Title: TG 42:1

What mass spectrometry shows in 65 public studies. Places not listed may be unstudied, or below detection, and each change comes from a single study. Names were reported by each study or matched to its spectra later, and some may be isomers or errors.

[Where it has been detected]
blood plasma (Homo sapiens) | 13 studies
blood serum (Homo sapiens) | 7 studies
subcutaneous adipose tissue (Homo sapiens) | 3 studies
sciatic nerve (Mus musculus) | 3 studies
liver (Mus musculus) | 3 studies
cerebral cortex (Mus musculus) | 3 studies
visceral adipose tissue (Homo sapiens) | 2 studies
Huh-7 Lok cells (Homo sapiens) | 2 studies
blood plasma (Mus musculus) | 2 studies
basal ganglia (Mus musculus) | 2 studies
cerebellum (Mus musculus) | 2 studies
hippocampus (Mus musculus) | 2 studies
hypothalamus (Mus musculus) | 2 studies
medulla (Mus musculus) | 2 studies
midbrain (Mus musculus) | 2 studies
olfactory bulb (Mus musculus) | 2 studies
pons (Mus musculus) | 2 studies
thalamus (Mus musculus) | 2 studies
lung airways (Mus musculus) | 2 studies
eggs (Aedes albopictus) | 1 study
adipocytes (Homo sapiens) | 1 study
urine (Homo sapiens) | 1 study
dried blood spots (Homo sapiens) | 1 study
Huh7 cells (Homo sapiens) | 1 study
GSC 8-11 cells (Homo sapiens) | 1 study
pancreatic cyst fluid (Homo sapiens) | 1 study
skeletal muscle (Homo sapiens) | 1 study
muscle (Homo sapiens) | 1 study
K562 cells (Homo sapiens) | 1 study
tongue (Homo sapiens) | 1 study
liver (Homo sapiens) | 1 study
prostate (Homo sapiens) | 1 study
22Rv1 cells (Homo sapiens) | 1 study
hepatocytes (Homo sapiens) | 1 study
HCT116 cells (Homo sapiens) | 1 study
intestinal lumen (Homo sapiens) | 1 study
stool (Homo sapiens) | 1 study
aortic valve (Homo sapiens) | 1 study
Hep3B cells (Homo sapiens) | 1 study
proximal small intestine (Mus musculus) | 1 study
distal small intestine (Mus musculus) | 1 study
dorsal root ganglion (Mus musculus) | 1 study
macrophages (Mus musculus) | 1 study
skeletal muscle (Mus musculus) | 1 study
kidney (Mus musculus) | 1 study
ear skin (Mus musculus) | 1 study
heart (Mus musculus) | 1 study
blood serum (Mus musculus) | 1 study
inguinal adipose tissue (Mus musculus) | 1 study
perigonadal adipose tissue (Mus musculus) | 1 study
feces (Mus musculus) | 1 study
blood plasma (Rattus norvegicus) | 1 study
supraspinatus muscle (Rattus norvegicus) | 1 study
distal colon (Rattus norvegicus) | 1 study
colon (Rattus norvegicus) | 1 study
intestinal neoplasm (Rattus norvegicus) | 1 study
blood serum (Rattus norvegicus) | 1 study
gastrocnemius muscle (Rattus norvegicus) | 1 study
kidney (Rattus norvegicus) | 1 study
lung (Rattus norvegicus) | 1 study

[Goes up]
saturated fat diet (4 weeks) vs baseline, in blood plasma from adult women: 4.1x (n=7)
2 h after GLA-rich meal vs fasting baseline, in blood plasma of healthy adults in a meal-challenge crossover study: 14x (n=22)
2 h after control fat meal vs fasting baseline, in blood plasma of healthy adults in a meal-challenge crossover study: 19x (n=20)
2 h vs 0 h after a control-fat meal, in blood plasma of healthy adult volunteers: 16x (n=20)
4 h vs 0 h after a control-fat meal, in blood plasma of healthy adult volunteers: 10x (n=20)
2 h vs 0 h after a gamma-linolenic acid (borage oil) meal, in blood plasma of healthy adult volunteers: 12x (n=22)
4 h vs 0 h after a gamma-linolenic acid (borage oil) meal, in blood plasma of healthy adult volunteers: 7.3x (n=22)
2 h after control fat meal vs before the meal, in blood plasma of healthy adults: 11x (n=20)
4 h after control fat meal vs before the meal, in blood plasma of healthy adults: 7.3x (n=20)
2 h after GLA-rich borage oil meal vs before the meal, in blood plasma of healthy adults: 7.1x (n=22)
4 h after GLA-rich borage oil meal vs before the meal, in blood plasma of healthy adults: 4.8x (n=22)
2 h vs 0 h after control fat meal, in blood plasma of healthy adults: 16x (n=20)
4 h vs 0 h after control fat meal, in blood plasma of healthy adults: 11x (n=20)
2 h vs 0 h after gamma-linolenic acid fat meal, in blood plasma of healthy adults: 9.6x (n=22)
4 h vs 0 h after gamma-linolenic acid fat meal, in blood plasma of healthy adults: 5.8x (n=22)
2 h vs 0 h after a control fat meal, in blood plasma of healthy adults: 20x (n=20)
4 h vs 0 h after a control fat meal, in blood plasma of healthy adults: 13x (n=20)
2 h vs 0 h after a gamma-linolenic acid-rich fat meal, in blood plasma of healthy adults: 13x (n=22)
2 h after GLA fat meal vs baseline, in blood plasma of healthy adult volunteers: 23x (n=22)
4 h after GLA fat meal vs baseline, in blood plasma of healthy adult volunteers: 14x (n=22)
2 h after control fat meal vs baseline, in blood plasma of healthy adult volunteers: 35x (n=20)
4 h after control fat meal vs baseline, in blood plasma of healthy adult volunteers: 23x (n=20)
2 h vs 0 h after control fat meal, in blood plasma of healthy adult humans: 77x (n=20)
4 h vs 0 h after control fat meal, in blood plasma of healthy adult humans: 51x (n=20)
2 h vs 0 h after gamma-linolenic acid fat meal, in blood plasma of healthy adult humans: 38x (n=22)
4 h vs 0 h after gamma-linolenic acid fat meal, in blood plasma of healthy adult humans: 24x (n=22)
2 h after control fat meal vs before the meal, in blood plasma of healthy adults: 70x (n=20)
4 h after control fat meal vs before the meal, in blood plasma of healthy adults: 45x (n=20)
2 h after GLA-rich borage oil meal vs before the meal, in blood plasma of healthy adults: 43x (n=22)
4 h after GLA-rich borage oil meal vs before the meal, in blood plasma of healthy adults: 26x (n=22)
4 h after control fat meal vs before the meal, in blood plasma of healthy adults: 16x (n=20)
4 h after gamma-linolenic acid (borage oil) meal vs before the meal, in blood plasma of healthy adults: 10x (n=22)
lauric acid-rich diet vs normal chow, both with vehicle, in plasma of female mice with experimental autoimmune encephalomyelitis: 350x (n=9)
after meal vs before meal, high-fat diet, in blood plasma of rats fed a high-fat diet: 4.6x (n=10)
high-fat diet vs low-fat control diet, after meal, in blood plasma of rats fed a high-fat diet vs blood plasma of rats fed a low-fat control diet: 1.6x (n=10)
diabetes vs non-diabetic controls, in serum from older men: 5.7x (n=5)
diabetes vs non-diabetic controls, in dried blood spots from older men: 3.1x (n=5)
outer layer of 3D spheroid vs 2D monolayer, in human HCT 116 colon carcinoma cells: 10x (n=4)
ozone vs filtered air, saline-sensitized, in microdissected lung airways of adult male BALB/c mice: 2.2x (n=8)
10 days after rotator cuff tear vs before tear, in left supraspinatus muscle of rats: 6.3x (n=5)
30 days after rotator cuff tear vs before tear, in left supraspinatus muscle of rats: 9.4x (n=5)
60 days after rotator cuff tear vs before tear, in left supraspinatus muscle of rats: 25x (n=5)
obese vs lean, visceral depot, in visceral white adipose tissue pools from humans: 1.8x (n=3)

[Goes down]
1 month vs baseline on the Ornish diet, in plasma of obese postmenopausal breast cancer survivors on the Ornish diet weight-loss program: 6x (n=10)
6 months vs baseline on the Ornish diet, in plasma of obese postmenopausal breast cancer survivors on the Ornish diet weight-loss program: 6.1x (n=10)
repeated closed-head impacts vs sham, 4 h after, in serum of adult male and female Sprague-Dawley rats: 2.5x (n=11)
fasted vs fed in TgL mice after tamoxifen, in serum of adult mice: 6.2x (n=4)
fish oil vs no fish oil, both with AOM, in colon of rats: 3x (n=3)
Spade vs wild type at 10 weeks, in ear skin of mice at 10 weeks of age: 4.2x (n=3)
specific-pathogen-free microbiota vs germ-free, in feces of adult C57BL/6 mice: 2.5x (n=6)
oleic acid (24 h) vs basal medium, in wild-type PNPLA3 cells, in human Hep3B cells expressing wild-type PNPLA3: 1.6x (n=12)
house dust mite sensitization vs saline, filtered air, in microdissected lung airways of adult male BALB/c mice: 1.7x (n=8)